## Danio rerio Tyrosine-protein phosphatase non-receptor type (ptpn2b)

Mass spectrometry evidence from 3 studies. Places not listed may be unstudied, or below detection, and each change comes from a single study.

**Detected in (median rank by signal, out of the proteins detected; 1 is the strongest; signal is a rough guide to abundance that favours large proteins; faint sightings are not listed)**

* sperm  #1600 of 4700 (1 study)
* larval trunk  #1900 of 6800 (1 study)
* PAC2 cells  #2400 of 6400 (1 study)